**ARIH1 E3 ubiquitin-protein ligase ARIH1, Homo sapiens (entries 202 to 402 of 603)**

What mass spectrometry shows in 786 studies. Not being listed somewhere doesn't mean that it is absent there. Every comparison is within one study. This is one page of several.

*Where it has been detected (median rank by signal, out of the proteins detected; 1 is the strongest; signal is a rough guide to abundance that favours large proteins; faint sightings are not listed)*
MM6 cells  #2500 of 5900 (1 study)
OE33 cells  #2400 of 5500 (1 study)
RS4;11 cells  #2500 of 5800 (1 study)
U2OS cells  #2600 of 6600 (11 studies, middle half 2400 to 2800)
cholangiocytes  #2800 of 7500 (1 study)
T-REx-293 cells  #2700 of 7100 (2 studies, 2700 to 2800)
SK-N-BE(2) cells (Homo sapiens with Human alphaherpesvirus 3)  #2400 of 5600 (1 study)
Ewing sarcoma xenograft tumors (Homo sapiens with Mus musculus)  #2400 of 5600 (1 study)
Kasumi-1 cells  #2200 of 4500 (3 studies, 2000 to 2600)
CCRF-CEM cells  #2000 of 3600 (1 study)
kidney  #2600 of 6400 (1 study)
bone marrow stromal stem cells  #2000 of 3700 (1 study)
Huh7 xenograft tumor (Homo sapiens with Mus musculus)  #2200 of 4400 (1 study)
KM12SM cells  #2700 of 6700 (1 study)
HT-1080 cells  #2300 of 5000 (5 studies, 1900 to 3500)
LNCaP cells  #2600 of 6300 (5 studies, 1900 to 3600)
soleus muscle  #2000 of 3600 (1 study)
Calu-3 cells (Homo sapiens with Severe acute respiratory syndrome coronavirus 2)  #2800 of 7400 (4 studies, 2400 to 3500)
N/TERT keratinocytes  #2300 of 4700 (1 study)
MM.1S cells  #2500 of 5900 (7 studies, 2000 to 2900)
endothelial colony forming cells  #3000 of 8300 (1 study)
AML blasts  #2500 of 5800 (2 studies, 1800 to 3200)
OMM2.5 cells  #1900 of 3400 (1 study)
iPSC-derived cardioids  #2200 of 4600 (1 study)
granulosa cells  #2400 of 5200 (2 studies, 1900 to 2800)
HaCaT cells (Homo sapiens with Human alphaherpesvirus 1)  #2500 of 5800 (1 study)
K562 cells  #2600 of 6100 (21 studies, middle half 2300 to 3400)
SH-SY5Y cells  #2900 of 7500 (11 studies, middle half 2500 to 3600)
Mono-Mac-6 cells  #2600 of 6000 (1 study)
lung adenocarcinoma cells  #2800 of 7100 (2 studies, 2400 to 3200)
differentiated neurons  #1900 of 3200 (1 study)
embryonic stem cells  #3000 of 8100 (4 studies, 2800 to 4600)
Flp-In T-REx 293 cells  #3000 of 8300 (1 study)
skin fibroblasts  #2200 of 4400 (7 studies, 1300 to 2800)
trophectoderm-like cells  #3100 of 8600 (1 study)
SK-BR-3 cells  #2500 of 5700 (2 studies, 1500 to 3600)
BT-474 cells  #2600 of 5800 (4 studies, 2000 to 4000)
MEG-01 cells  #2900 of 7300 (2 studies, 2100 to 3600)
OCI-AML2 cells  #2400 of 5200 (2 studies, 2200 to 2700)
A549 cells (Homo sapiens with Human adenovirus C serotype 5)  #2500 of 5600 (1 study)
THP-1 cells  #2600 of 6100 (10 studies, middle half 2400 to 2800)
A549 cells (Homo sapiens with Influenza A virus)  #2800 of 7100 (4 studies, 2500 to 3900)
iPSC-derived astrocytes (Homo sapiens with JC polyomavirus)  #2900 of 7600 (1 study)
HUVEC  #2900 of 7500 (4 studies, 1900 to 4600)
NCI-H2030 cells  #2500 of 5600 (2 studies, 2200 to 2900)
right atrium  #2500 of 5200 (2 studies, 2200 to 2700)
NCI-H1975 cells  #3000 of 7900 (1 study)
HFFF-TERT fibroblasts (Homo sapiens with human cytomegalovirus)  #2600 of 5800 (1 study)
A549 cells (Homo sapiens with Severe acute respiratory syndrome coronavirus 2)  #2300 of 4500 (3 studies, 2000 to 2300)
HPAC cells  #2700 of 6100 (1 study)
PL-21 cells  #2600 of 5700 (1 study)
femoral artery  #2100 of 3600 (1 study)
SUP-T1 cells  #1900 of 3100 (1 study)
nasal epithelium ALI culture  #2200 of 4300 (1 study)
neuroblastoma cells  #2100 of 3800 (1 study)
prostate cancer cells  #3400 of 9600 (1 study)
stem cell-derived cerebral organoids  #2600 of 5600 (1 study)
BxPC-3 cells  #2000 of 3400 (2 studies)
OVSAHO cells  #2400 of 5000 (1 study)
olfactory neuroepithelial cells  #1900 of 2900 (1 study)
nasal epithelium ALI culture (Homo sapiens with Severe acute respiratory syndrome coronavirus 2)  #2300 of 4300 (1 study)
aortic endothelial cells  #2700 of 6100 (2 studies, 2300 to 3100)
cultured adipocytes  #2700 of 6000 (1 study)
AML cells  #2700 of 6000 (3 studies, 2200 to 3500)
AC16 cells (Homo sapiens with Severe acute respiratory syndrome coronavirus 2)  #2300 of 4400 (1 study)
SK-N-SH cells (Homo sapiens with Severe acute respiratory syndrome coronavirus 2)  #2400 of 4600 (1 study)
pleura  #2600 of 5500 (1 study)
KG-1 cells  #2700 of 6000 (1 study)
HK-2 cells (Homo sapiens with Severe acute respiratory syndrome coronavirus 2)  #2300 of 4300 (1 study)
A431 cells  #3100 of 8000 (2 studies, 2500 to 3700)
urothelial tumoroids  #2100 of 3800 (1 study)
valve interstitial cells  #3000 of 7600 (1 study)
pluripotent stem cells  #2600 of 5600 (1 study)
VCaP cells  #2800 of 6300 (2 studies, 2400 to 3100)
OECM-1 cells  #2900 of 6700 (1 study)
BJ-5ta cells  #2800 of 6400 (1 study)
SK-MEL-2 cells  #2800 of 6600 (1 study)
pluripotent stem cell-derived neurons  #2200 of 4100 (1 study)
NCI-H1650 cells  #2000 of 3300 (1 study)
LS1034 cells  #3100 of 7900 (1 study)
OCI-AML5 cells  #2700 of 5900 (1 study)
melanoma  #3000 of 7300 (3 studies, 1800 to 3600)
Calu-3 cells  #3000 of 7400 (2 studies, 2900 to 3200)
neuroepithelial stem cells  #2000 of 3200 (1 study)
meibomian gland carcinoma cells  #2200 of 3800 (1 study)
MOLT-16 cells  #2100 of 3400 (1 study)
QH cells  #2100 of 3500 (1 study)
PNT1A cells  #2600 of 5300 (1 study)
left ventricle  #2800 of 6100 (2 studies, 2000 to 3600)
ECRF24 cells  #2000 of 3300 (1 study)
SW48 cells  #2100 of 3400 (1 study)
lung  #3000 of 7300 (4 studies, 2300 to 3400)
PC-3 cells  #3000 of 7200 (6 studies, 2600 to 4100)
CD34+ hematopoietic stem/progenitor cells  #3000 of 7000 (1 study)
MCF-7 cells  #2900 of 6400 (19 studies, middle half 2400 to 3300)
neural progenitor cells  #3000 of 7300 (3 studies, 2000 to 3500)
IMR-32 cells  #2000 of 3200 (1 study)
entorhinal cortex  #2500 of 4800 (1 study)
22Rv1 cells  #2800 of 6000 (5 studies, 2300 to 3500)
LN-229 cells  #1900 of 2900 (1 study)
pericytes  #2900 of 6500 (1 study)
IMR-90 cells  #3100 of 7500 (1 study)
BLM cells  #3200 of 7700 (1 study)
mature monocyte-derived dendritic cells (Homo sapiens with human herpesvirus 2)  #2200 of 3800 (1 study)
CD4+ CAR-T cells  #2600 of 5100 (1 study)
skin-derived mast cells  #2300 of 4100 (1 study)
neutrophils  #1900 of 2900 (1 study)
microglia  #3100 of 7200 (1 study)
induced pluripotent stem cells  #3200 of 7900 (10 studies, middle half 3000 to 3600)
skin organoid epidermis  #3000 of 7100 (1 study)
T24 cells  #3200 of 7700 (2 studies, 2800 to 3600)
mesenchymal stem cells  #3000 of 6900 (2 studies, 2000 to 4000)
thoracic aorta  #3000 of 6800 (1 study)
T cells  #2500 of 4800 (4 studies, 2300 to 3000)
thymus  #2000 of 3100 (1 study)
pericytes (Homo sapiens with Human immunodeficiency virus 1 with Severe acute respiratory syndrome coronavirus 2)  #2900 of 6500 (1 study)
primary hepatocytes  #2700 of 5400 (2 studies, 2200 to 3200)
monocyte-derived macrophages  #2800 of 5800 (3 studies, 2100 to 3400)
SET-2 cells  #2800 of 5900 (1 study)
Ramos cells  #3000 of 6600 (3 studies, 2900 to 3100)
ML-2 cells  #2800 of 5800 (1 study)
brain microvascular endothelial cells  #2600 of 4900 (5 studies, 2400 to 2900)
peripheral blood leukocytes  #2300 of 4100 (1 study)
DAOY cells  #2800 of 5900 (2 studies, 2400 to 3200)
1321N1 cells  #3800 of 11000 (1 study)
pericytes (Homo sapiens with Severe acute respiratory syndrome coronavirus 2)  #3000 of 6500 (1 study)
hematopoietic stem cells  #2200 of 3500 (1 study)
A2780 cells  #3200 of 7300 (3 studies, 2100 to 3900)
CA1 region of hippocampus  #2700 of 5300 (1 study)
medulloblastoma tumor  #3400 of 8300 (1 study)
SNU-387 cells  #2900 of 6300 (2 studies, 2100 to 3800)
colon  #2800 of 5800 (2 studies, 2700 to 3000)
cortical organoids  #2600 of 4700 (2 studies, 2300 to 2800)
patient-derived glioblastoma cells  #2400 of 4100 (1 study)
KURAMOCHI cells  #2700 of 5100 (1 study)
hippocampal graft (Homo sapiens with Mus musculus)  #3300 of 7600 (1 study)
MIA PaCa-2 cells  #3000 of 6500 (6 studies, 2300 to 5400)
NB4 cells  #2900 of 6000 (1 study)
WaGa cells (Homo sapiens with Merkel cell polyomavirus)  #2300 of 4000 (1 study)
lung tumor  #3000 of 6600 (3 studies, 2700 to 3400)
SD-1 cells  #2800 of 5700 (1 study)
OPM-2 cells  #3400 of 8100 (1 study)
COR-L24 cells  #3500 of 8500 (1 study)
low-grade serous ovarian carcinoma cell lines  #2800 of 5500 (1 study)
DU145 cells  #3000 of 6200 (2 studies, 2400 to 3600)
LS174T cells  #2900 of 6000 (1 study)
NCI-H292 cells  #2900 of 6000 (1 study)
SKM-1 cells  #2900 of 6000 (1 study)
KG-1a cells  #2900 of 6000 (1 study)
Caki-1 cells  #2200 of 3400 (1 study)
Huh7 cells (Homo sapiens with SARS coronavirus)  #3000 of 6500 (1 study)
right atrial appendage  #2400 of 3900 (1 study)
urothelial tumor cells  #2300 of 3700 (1 study)
neural stem cells  #3500 of 8400 (2 studies, 3300 to 3600)
intermediate monocytes  #2400 of 4100 (1 study)
iPSC-derived neurons  #3200 of 6900 (5 studies, 2600 to 4800)
chronic lymphocytic leukemia cells  #2400 of 4000 (2 studies, 2300 to 2600)
ME-1 cells  #2900 of 5800 (1 study)
DLD-1 cells  #2900 of 5600 (6 studies, 2200 to 4300)
Caco-2 cells (Homo sapiens with Severe acute respiratory syndrome coronavirus 2)  #2800 of 5200 (3 studies, 2700 to 2800)
HEL92.1.7 cells  #2900 of 5800 (1 study)
cerebral cortex  #3000 of 6200 (2 studies, 2600 to 3400)
PLB-985 cells  #2900 of 5900 (1 study)
gastric cancer cell lines  #3300 of 7500 (1 study)
mobilized peripheral blood CD34+ cells  #3500 of 8300 (1 study)
iPSC-derived midbrain dopaminergic neurons  #3200 of 6800 (2 studies, 2800 to 3600)
vertebra bone marrow  #2800 of 5400 (1 study)
naive pluripotent stem cells  #2500 of 4300 (1 study)
metastatic pancreatic ductal adenocarcinoma tumor  #3200 of 7000 (1 study)
colorectal cancer organoids  #3100 of 6300 (2 studies, 2500 to 3600)
pancreatic tumor  #3500 of 8200 (2 studies, 2500 to 4500)
luminal progenitor cells  #3000 of 5800 (1 study)
peripheral blood mononuclear cells  #3000 of 6100 (4 studies, 2600 to 4000)
iPSC-derived astrocytes  #3200 of 6900 (3 studies, 1600 to 3900)
OCI-AML3 cells  #2500 of 4300 (3 studies, 2300 to 2800)
T-ALL cells  #3400 of 7500 (1 study)
esophagus  #3000 of 6000 (1 study)
PANC-1 cells  #3300 of 7200 (4 studies, 1800 to 3800)
tumor pericytes  #2900 of 5600 (1 study)
iPSC-derived podocytes  #2300 of 3400 (1 study)
myocardium  #3000 of 6000 (1 study)
TT cells  #3500 of 8100 (1 study)
MDA-MB-231 cells  #3000 of 6000 (18 studies, middle half 2300 to 3400)
MCF10A cells  #3300 of 7300 (4 studies, 3100 to 3400)
HPAF-II cells  #2800 of 4900 (1 study)
HFF-1 cells  #3300 of 7200 (2 studies, 3200 to 3500)
ACHN cells  #2300 of 3400 (1 study)
leukemic stem/progenitor cells  #3500 of 7800 (1 study)
ovarian tumor  #3400 of 7300 (3 studies, 2400 to 3500)
JHOC-5 cells  #3300 of 6900 (2 studies, 1500 to 5000)
SK-N-BE(2) cells  #3200 of 6600 (2 studies, 2700 to 3600)
pancreatic stellate cells  #2600 of 4200 (1 study)
CD8+ CAR-T cells  #3200 of 6400 (1 study)
prefrontal cortex  #3700 of 8500 (1 study)
MOLM-13 cells  #3000 of 5800 (3 studies, 2200 to 3700)
BT-549 cells  #3300 of 7000 (3 studies, 2600 to 3400)
hippocampus  #2800 of 5000 (2 studies, 2700 to 2900)
NCI-H660 cells  #3900 of 9500 (1 study)
interventricular septum  #2900 of 5400 (1 study)
induced neurons  #3500 of 7600 (3 studies, 3000 to 3700)
OV81.2 cells  #3400 of 7200 (1 study)